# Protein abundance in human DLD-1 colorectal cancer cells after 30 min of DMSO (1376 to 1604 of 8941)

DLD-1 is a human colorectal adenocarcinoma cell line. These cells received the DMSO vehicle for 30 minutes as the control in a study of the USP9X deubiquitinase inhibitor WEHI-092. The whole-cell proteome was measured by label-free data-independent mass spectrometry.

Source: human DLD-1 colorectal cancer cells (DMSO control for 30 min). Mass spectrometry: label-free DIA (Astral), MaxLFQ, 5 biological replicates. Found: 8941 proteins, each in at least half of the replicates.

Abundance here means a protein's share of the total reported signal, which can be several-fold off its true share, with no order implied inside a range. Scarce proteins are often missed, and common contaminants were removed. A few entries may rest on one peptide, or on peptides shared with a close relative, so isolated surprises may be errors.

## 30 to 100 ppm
ABCB1; ABCF2; ACADVL; ACSL4; ADSL; AGK; AHCYL1; AK4; ALDH5A1.
AP2M1; AP3D1; APBB2; ARL8B; ATP5F1E/ATP5F1EP2; ATP5MJ; BAG6; BCAS2; BLMH.
BUD31; C9orf78; CAB39; CAPG; CCAR1; CD59; CDC23; CDC5L; CDK2.
CHLSN; CHMP5; CIAO2B; CISD2; CLTB; CLUH; CMBL; CMPK1; COPS6.
COPS8; CORO1B; COX15; CPOX; CRELD2; CSNK2A2; CTSB; CUL4B; CYFIP1.
DAG1; DCTD; DCTN1; DDRGK1; DDX47; DENR; DERL1; DHX8; DNAJC7.
DNM1L; DPM3; DRG1; DYNLL2; DYNLT1; ECI2; ECPAS; ELAC2; EMD.
EPS8L2; FAM50A; FKBP11; FKBP9; GAMT; GBE1; GLOD4; GLRX5; GMDS.
GMPPB; GNL3; GNPDA1; GNPNAT1; GPS1; GRB2; GRWD1; GSTK1; H1-10.
HCFC1; HDAC2; HDDC2; HK1; HMBS; HMGCS1; HTATIP2; IFT25; ISOC1.
IST1; ITPA; JAGN1; KIF7; LAMTOR1; LBR; LPP; LRRFIP1; LSM2.
LSM3; LSS; M6PR; MAGI3; MAN1A1; MAPK13; MBNL1; MISP; MKI67.
MMS19; MRPL39; MRPL53; MT-ATP6; MTDH; MYG1; MYO6; NCBP1; NDRG1.
NDUFA13; NDUFA6; NDUFB11; NDUFS2; NIP7; NIT2; NNT; NPC2; NQO2.
NSF; NUCB1; NUP155; NUP210; OCIAD1; OGDH; OGFOD1; OGT; P4HA2.
PACSIN2; PBDC1; PBK; PCYT1A; PDCD10; PDCD4; PDHA1; PDS5A; PEF1.
PFKM; PGAM5; PITPNA; PNPT1; POLR2I; PPIE; PPP4C; PPP5C; PRKAR1A.
PRPSAP2; PRSS8; PSMD14; PTPA; PTPN1; PTPN11; PYGB; QPRT; RAD50.
RAVER1; RBM4; RDX; RECQL; RFC4; RHOB; RPA1; RPS6KA1; RRP1.
RRP12; SAP18; SBF1; SCAF11; SCAMP2; SCAMP4; SEC13; SEC23IP; SEC24D.
SF3A2; SF3B5; SLC38A2; SMC2; SMC3; SNAP23; SNW1; SORD; SPR.
SRPK1; SRPRB; ST14; STAT3; STAU1; STRBP; STT3B; STUB1; TBC1D4.
TBL2; TBRG4; TIMM13; TIMM8B; TIMM9; TKFC; TMA16; TMEM123; TMEM205.
TOMM40; TOMM70; TPP2; TPR; TRIM25; TRIP13; TSFM; TST; TYMS.
UBA3; UCHL5; UPF1; UQCR10; UTP20; VAMP8; VASP; VAT1; WASF2.
WASH3P/WASH2P; WDR18; WDR77; YTHDF3.